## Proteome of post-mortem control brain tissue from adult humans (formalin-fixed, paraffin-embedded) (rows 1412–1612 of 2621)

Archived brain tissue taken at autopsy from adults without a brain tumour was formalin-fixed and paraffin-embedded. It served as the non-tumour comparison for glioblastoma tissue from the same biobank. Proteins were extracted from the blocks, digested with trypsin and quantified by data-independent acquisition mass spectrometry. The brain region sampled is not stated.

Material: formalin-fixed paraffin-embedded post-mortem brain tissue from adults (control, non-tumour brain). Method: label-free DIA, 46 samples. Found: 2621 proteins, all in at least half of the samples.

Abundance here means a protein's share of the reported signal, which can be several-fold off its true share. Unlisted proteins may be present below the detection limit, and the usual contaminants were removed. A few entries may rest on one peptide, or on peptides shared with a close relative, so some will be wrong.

gene_name	protein	amount (ppm)	found_in
PHACTR1	Phosphatase and actin regulator 1	29	39/46
WDR77	Methylosome protein WDR77	29	46/46
GALK1	Galactokinase	29	43/46
HBG2	Hemoglobin subunit gamma-2	29	24/46
CAPRIN1	Caprin-1	29	37/46
KARS1	Lysine--tRNA ligase	29	37/46
IGBP1	Immunoglobulin-binding protein 1	29	43/46
RPL5	Large ribosomal subunit protein uL18	29	41/46
PFDN6	Prefoldin subunit 6	29	38/46
PPP6R2	Serine/threonine-protein phosphatase 6 regulatory subunit 2	29	42/46
BAX	Apoptosis regulator BAX	29	43/46
CKAP5	Cytoskeleton-associated protein 5	29	46/46
SPTB	Spectrin beta chain, erythrocytic	28	39/46
LTA4H	Leukotriene A-4 hydrolase	28	45/46
RDH13	Retinol dehydrogenase 13	28	42/46
UCHL3	Ubiquitin carboxyl-terminal hydrolase isozyme L3	28	46/46
CLIC1	Chloride intracellular channel protein 1	28	42/46
ACO1	Cytoplasmic aconitate hydratase	28	39/46
BAZ1B	Tyrosine-protein kinase BAZ1B	28	28/46
PDK3	[Pyruvate dehydrogenase (acetyl-transferring)] kinase isozyme 3, mitochondrial	28	44/46
POR	NADPH--cytochrome P450 reductase	28	42/46
AK5	Adenylate kinase isoenzyme 5	28	43/46
FARP1	FERM, ARHGEF and pleckstrin domain-containing protein 1	28	42/46
CXADR	Coxsackievirus and adenovirus receptor	28	31/46
BLVRA	Biliverdin reductase A	28	35/46
PTGFRN	Prostaglandin F2 receptor negative regulator	28	42/46
PLBD2	Putative phospholipase B-like 2	28	42/46
SNAP29	Synaptosomal-associated protein 29	28	46/46
LAMA5	Laminin subunit alpha-5	28	45/46
CRAT	Carnitine O-acetyltransferase	28	41/46
S100A8	Protein S100-A8	28	40/46
IST1	IST1 homolog	28	46/46
WARS1	Tryptophan--tRNA ligase, cytoplasmic	28	38/46
COX7A2L	Cytochrome c oxidase subunit 7A2-like, mitochondrial	28	44/46
COPA	Coatomer subunit alpha	28	45/46
ATP8A1	Phospholipid-transporting ATPase IA	27	43/46
SNX1	Sorting nexin-1	27	40/46
ANXA3	Annexin A3	27	34/46
EIF6	Eukaryotic translation initiation factor 6	27	44/46
GPRIN1	G protein-regulated inducer of neurite outgrowth 1	27	42/46
BAIAP2	BAR/IMD domain-containing adapter protein 2	27	38/46
LARS1	Leucine--tRNA ligase, cytoplasmic	27	44/46
BROX	BRO1 domain-containing protein BROX	27	34/46
SKP1	S-phase kinase-associated protein 1	27	36/46
IGLON5	IgLON family member 5	27	43/46
CALU	Calumenin	27	37/46
GABBR2	Gamma-aminobutyric acid type B receptor subunit 2	27	37/46
ABHD11	sn-1-specific diacylglycerol lipase ABHD11	27	46/46
PDE1A	Dual specificity calcium/calmodulin-dependent 3',5'-cyclic nucleotide phosphodiesterase 1A	27	44/46
TXNDC12	Thioredoxin domain-containing protein 12	27	39/46
PCDH1	Protocadherin-1	27	34/46
ADAM10	Disintegrin and metalloproteinase domain-containing protein 10	27	42/46
DDX5	Probable ATP-dependent RNA helicase DDX5	27	41/46
SLK	STE20-like serine/threonine-protein kinase	27	28/46
ETFDH	Electron transfer flavoprotein-ubiquinone oxidoreductase, mitochondrial	27	41/46
LMAN1	Protein ERGIC-53	27	33/46
GPR158	Metabotropic glycine receptor	27	38/46
CAMKV	CaM kinase-like vesicle-associated protein	26	33/46
SUOX	Sulfite oxidase, mitochondrial	26	45/46
EMC8	ER membrane protein complex subunit 8	26	31/46
CEP170B	Centrosomal protein of 170 kDa protein B	26	45/46
SNX2	Sorting nexin-2	26	43/46
CEP170	Centrosomal protein of 170 kDa	26	45/46
CPLX1	Complexin-1	26	43/46
KCNAB2	Voltage-gated potassium channel subunit beta-2	26	44/46
GLRX	Glutaredoxin-1	26	39/46
RPS10	Small ribosomal subunit protein eS10	26	38/46
PPP1CC	Serine/threonine-protein phosphatase PP1-gamma catalytic subunit	26	40/46
PRKAA1	5'-AMP-activated protein kinase catalytic subunit alpha-1	26	42/46
NCK2	Cytoplasmic protein NCK2	26	37/46
NME3	Nucleoside diphosphate kinase 3	26	43/46
PRMT5	Protein arginine N-methyltransferase 5	26	33/46
LRRC59	Leucine-rich repeat-containing protein 59	26	35/46
PSMD12	26S proteasome non-ATPase regulatory subunit 12	26	46/46
UPF1	Regulator of nonsense transcripts 1	26	40/46
WDR44	WD repeat-containing protein 44	26	45/46
COPS8	COP9 signalosome complex subunit 8	26	38/46
CP	Ceruloplasmin	26	35/46
EML2	Echinoderm microtubule-associated protein-like 2	25	42/46
IQSEC2	IQ motif and SEC7 domain-containing protein 2	25	40/46
RPL35	Large ribosomal subunit protein uL29	25	42/46
RAB10	Ras-related protein Rab-10	25	38/46
DNAJC30	DnaJ homolog subfamily C member 30, mitochondrial	25	46/46
CTNND1	Catenin delta-1	25	40/46
QKI	KH domain-containing RNA-binding protein QKI	25	39/46
SLC25A46	Mitochondrial outer membrane protein SLC25A46	25	40/46
SEPTIN6	Septin-6	25	42/46
AGPAT5	1-acyl-sn-glycerol-3-phosphate acyltransferase epsilon	25	41/46
EPHX1	Epoxide hydrolase 1	25	41/46
RAB3GAP2	Rab3 GTPase-activating protein non-catalytic subunit	25	46/46
MTMR2	Phosphatidylinositol-3,5-bisphosphate 3-phosphatase MTMR2	25	44/46
S100A9	Protein S100-A9	25	23/46
ANKFY1	Rabankyrin-5	25	43/46
CLSTN1	Calsyntenin-1	25	35/46
HDHD3	Haloacid dehalogenase-like hydrolase domain-containing protein 3	25	43/46
JPT2	Jupiter microtubule associated homolog 2	25	42/46
NIT1	Deaminated glutathione amidase	25	42/46
AFDN	Afadin	25	44/46
RPL23	Large ribosomal subunit protein uL14	25	40/46
ADO	2-aminoethanethiol dioxygenase	25	46/46
LMAN2	Vesicular integral-membrane protein VIP36	25	37/46
CAPZA2	F-actin-capping protein subunit alpha-2	25	36/46
COL3A1	Collagen alpha-1(III) chain	25	30/46
AP1G1	AP-1 complex subunit gamma-1	24	43/46
INF2	Inverted formin-2	24	43/46
APP	Amyloid-beta precursor protein	24	34/46
BORCS7	BLOC-1-related complex subunit 7	24	44/46
MDP1	Magnesium-dependent phosphatase 1	24	43/46
UGGT1	UDP-glucose:glycoprotein glucosyltransferase 1	24	43/46
C1QC	Complement C1q subcomponent subunit C	24	35/46
TACO1	Translational activator of cytochrome c oxidase 1	24	44/46
C1QBP	Complement component 1 Q subcomponent-binding protein, mitochondrial	24	41/46
MLEC	Malectin	24	39/46
NCKIPSD	NCK-interacting protein with SH3 domain	24	45/46
ABLIM1	Actin-binding LIM protein 1	24	45/46
CISD2	CDGSH iron-sulfur domain-containing protein 2	24	39/46
PPP1R3F	Protein phosphatase 1 regulatory subunit 3F	24	45/46
CD200	OX-2 membrane glycoprotein	24	34/46
GFRA2	GDNF family receptor alpha-2	24	38/46
UFL1	E3 UFM1-protein ligase 1	24	45/46
MYG1	MYG1 exonuclease	24	35/46
LGI1	Leucine-rich glioma-inactivated protein 1	24	45/46
PTPRN	Receptor-type tyrosine-protein phosphatase-like N	24	45/46
RPS8	Small ribosomal subunit protein eS8	24	40/46
PAFAH1B2	Platelet-activating factor acetylhydrolase IB subunit alpha2	24	26/46
MPP1	55 kDa erythrocyte membrane protein	24	36/46
RPS15A	Small ribosomal subunit protein uS8	24	39/46
KIAA1549L	UPF0606 protein KIAA1549L	24	30/46
GFUS	GDP-L-fucose synthase	24	38/46
COPS5	COP9 signalosome complex subunit 5	24	46/46
CMAS	N-acylneuraminate cytidylyltransferase	23	46/46
EDF1	Endothelial differentiation-related factor 1	23	42/46
ALDH3A2	Aldehyde dehydrogenase family 3 member A2	23	41/46
CHGA	Chromogranin-A	23	36/46
ADAM22	Disintegrin and metalloproteinase domain-containing protein 22	23	46/46
PSMD5	26S proteasome non-ATPase regulatory subunit 5	23	42/46
RAB4A	Ras-related protein Rab-4A	23	45/46
CC2D1A	Coiled-coil and C2 domain-containing protein 1A	23	39/46
ACY1	Aminoacylase-1	23	39/46
COPS6	COP9 signalosome complex subunit 6	23	34/46
LONP1	Lon protease homolog, mitochondrial	23	44/46
PTPN23	Tyrosine-protein phosphatase non-receptor type 23	23	44/46
UBR4	E3 ubiquitin-protein ligase UBR4	23	44/46
TIMM13	Mitochondrial import inner membrane translocase subunit Tim13	23	44/46
CNN3	Calponin-3	23	29/46
A1BG	Alpha-1B-glycoprotein	23	26/46
RABEP1	Rab GTPase-binding effector protein 1	23	44/46
MARK2	Serine/threonine-protein kinase MARK2	23	39/46
ECI1	Enoyl-CoA delta isomerase 1, mitochondrial	23	43/46
PLS3	Plastin-3	23	37/46
NUMA1	Nuclear mitotic apparatus protein 1	23	45/46
GSPT1	Eukaryotic peptide chain release factor GTP-binding subunit ERF3A	23	46/46
EFEMP1	EGF-containing fibulin-like extracellular matrix protein 1	23	40/46
CPSF6	Cleavage and polyadenylation specificity factor subunit 6	23	31/46
ERI3	ERI1 exoribonuclease 3	22	37/46
ACAN	Aggrecan core protein	22	41/46
AIFM1	Apoptosis-inducing factor 1, mitochondrial	22	46/46
ASMTL	Probable bifunctional dTTP/UTP pyrophosphatase/methyltransferase protein	22	42/46
PIP5K1C	Phosphatidylinositol 4-phosphate 5-kinase type-1 gamma	22	36/46
UBE2O	(E3-independent) E2 ubiquitin-conjugating enzyme	22	37/46
PRPS1	Ribose-phosphate pyrophosphokinase 1	22	42/46
NUDT14	Uridine diphosphate glucose pyrophosphatase NUDT14	22	42/46
CDC42EP1	Cdc42 effector protein 1	22	43/46
HMOX2	Heme oxygenase 2	22	40/46
STRN	Striatin	22	36/46
MECP2	Methyl-CpG-binding protein 2	22	42/46
RAB21	Ras-related protein Rab-21	22	33/46
STK39	STE20/SPS1-related proline-alanine-rich protein kinase	22	38/46
ADAP1	Arf-GAP with dual PH domain-containing protein 1	22	33/46
GAMT	Guanidinoacetate N-methyltransferase	22	38/46
DMWD	Dystrophia myotonica WD repeat-containing protein	22	45/46
MOGS	Mannosyl-oligosaccharide glucosidase	22	42/46
ACAD8	Isobutyryl-CoA dehydrogenase, mitochondrial	22	42/46
ITGA7	Integrin alpha-7	22	40/46
NUDCD2	NudC domain-containing protein 2	22	45/46
RAP2A	Ras-related protein Rap-2a	22	40/46
SDR39U1	Epimerase family protein SDR39U1	22	39/46
UFM1	Ubiquitin-fold modifier 1	22	35/46
SLC1A4	Neutral amino acid transporter A	22	37/46
CYRIA	CYFIP-related Rac1 interactor A	22	44/46
DNPEP	Aspartyl aminopeptidase	22	44/46
MBOAT7	Membrane-bound acylglycerophosphatidylinositol O-acyltransferase MBOAT7	22	45/46
NDUFA12	NADH dehydrogenase [ubiquinone] 1 alpha subcomplex subunit 12	22	35/46
MTFR1L	Mitochondrial fission regulator 1-like	22	35/46
AGFG1	Arf-GAP domain and FG repeat-containing protein 1	21	39/46
ARRB1	Beta-arrestin-1	21	38/46
STK32C	Serine/threonine-protein kinase 32C	21	38/46
HNRNPUL2	Heterogeneous nuclear ribonucleoprotein U-like protein 2	21	43/46
PGBD5	PiggyBac transposable element-derived protein 5	21	32/46
OGT	UDP-N-acetylglucosamine--peptide N-acetylglucosaminyltransferase 110 kDa subunit	21	43/46
CALR	Calreticulin	21	38/46
MTCL3	Microtubule cross-linking factor 3	21	44/46
CUL5	Cullin-5	21	43/46
HUWE1	E3 ubiquitin-protein ligase HUWE1	21	45/46
BCAT1	Branched-chain-amino-acid aminotransferase, cytosolic	21	32/46
SCAMP4	Secretory carrier-associated membrane protein 4	21	34/46
SARM1	NAD(+) hydrolase SARM1	21	33/46
TPT1	Translationally-controlled tumor protein	21	25/46
DST	Dystonin	21	42/46
LCMT1	Leucine carboxyl methyltransferase 1	21	36/46
SLC4A4	Electrogenic sodium bicarbonate cotransporter 1	21	39/46